== lptB – Lipopolysaccharide export system ATP-binding protein LptB in Escherichia coli ==

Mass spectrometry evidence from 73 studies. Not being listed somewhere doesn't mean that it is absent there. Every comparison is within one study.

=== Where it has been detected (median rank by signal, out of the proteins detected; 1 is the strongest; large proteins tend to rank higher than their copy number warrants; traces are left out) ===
cultured cells (Escherichia coli with Piromyces finnis); no. 450 of 1600 (1 study)
cultured cells (Escherichia coli with Escherichia phage hildybeyeler); no. 600 of 2400 (1 study)
cultured cells (Escherichia coli with Escherichia virus T7); no. 750 of 2700 (1 study)
cultured cells; no. 640 of 1700 (60 studies, middle half 540 to 740)
biofilm; no. 750 of 2100 (2 studies, 560 to 930)
adhered cells; no. 530 of 1000 (1 study)
cultured cells (Escherichia coli with Eggerthella lenta); no. 770 of 1300 (1 study)

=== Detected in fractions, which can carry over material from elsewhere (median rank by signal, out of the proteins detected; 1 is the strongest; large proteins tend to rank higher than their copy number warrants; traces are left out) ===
cultured cells, membrane vesicles, gradient fraction 4; no. 220 of 2000 (1 study)
cultured cells, membrane vesicles, gradient fraction 3; no. 220 of 1600 (1 study)
cultured cells, membrane vesicles, gradient fraction 2; no. 160 of 760 (1 study)
cultured cells, membrane vesicles, gradient fraction 5; no. 270 of 2000 (1 study)
cultured cells, Tris/Triton X-100-soluble fraction; no. 190 of 820 (1 study)
cultured cells, 50S ribosomal particles; no. 200 of 860 (1 study)
cultured cells, membranes; no. 290 of 1600 (2 studies, 200 to 380)
cultured cells, membrane vesicles, gradient fraction 6; no. 330 of 2000 (1 study)
cultured cells, insoluble fraction; no. 330 of 2000 (2 studies, 240 to 430)
cultured cells, 40S particles; no. 240 of 1000 (1 study)
cultured cells, 30S ribosomal particles; no. 270 of 1000 (1 study)
cultured cells, membrane vesicles, gradient fraction 7; no. 440 of 2000 (1 study)
cultured cells, 20S particles; no. 340 of 1100 (1 study)
cultured cells, membrane vesicles, gradient fraction 11; no. 470 of 1900 (1 study)
cultured cells, membrane vesicles, gradient fraction 8; no. 560 of 2000 (1 study)

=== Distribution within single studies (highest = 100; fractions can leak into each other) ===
fractions of cultured cells: membrane vesicles, gradient fraction 4 100, membrane vesicles, gradient fraction 3 92, membrane vesicles, gradient fraction 5 79, membrane vesicles, gradient fraction 2 68, down to membrane vesicles 28
fractions of cultured cells: Tris/Triton X-100-soluble fraction 100, Tris/SDS-soluble fraction 46, Tris-soluble fraction 3

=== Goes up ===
Escherichia coli W3110 Δrha cells carrying a rhamnose-inducible expression vector, grown in LB; periplasmic hGH production (DsbA signal peptide) vs empty vector: 3.1-fold (n=3)
Escherichia coli W3110 Δrha cells carrying a rhamnose-inducible expression vector, grown in LB; periplasmic hGH production (OmpA signal peptide) vs empty vector: 2.4-fold (n=3)
human SNU-C5 colorectal cancer cells; EPEC-0 infection (2 h) vs uninfected: 17-fold (n=2)
human SNU-C5 colorectal cancer cells; EPEC-1 infection (2 h) vs uninfected: 100-fold (n=2)
human SNU-C5 colorectal cancer cells; EPEC-2 infection (2 h) vs uninfected: 79-fold (n=2)
human SNU-C5 colorectal cancer cells; EPEC-1 TirAA infection (2 h) vs uninfected: 120-fold (n=2)

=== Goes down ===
Escherichia coli K-12 cells growing in LB; 90 min outgrowth vs stationary phase (0 min): 4.8-fold (n=2)
Escherichia coli K-12 MG1655 cultures; 5x rnpA49 amplification vs rnpA49 parent, both at 40 C: 1.3-fold (n=2)

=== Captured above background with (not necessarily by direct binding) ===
photoaffinity probe streptavidin pull-downs from Escherichia coli K-12 lysate; phosphohistidine analog probe pull-down vs methyl control probe pull-down: 2.7-fold (n=3)
pull-downs from Escherichia coli MG1655 lysate with immobilized DXPS-ABP 1 adducts; DXPS-ABP 1 adduct pull-down vs biotin control: 3.8-fold (n=3, technical repeats)

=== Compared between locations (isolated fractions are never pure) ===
Escherichia coli K-12 MG1655 cells grown in LB to early stationary phase; Tris/Triton X-100-soluble fraction vs Tris-soluble fraction: 41-fold higher (n=3)
Escherichia coli K-12 MG1655 cells grown in LB to early stationary phase; Tris/SDS-soluble fraction vs Tris-soluble fraction: 13-fold higher (n=3)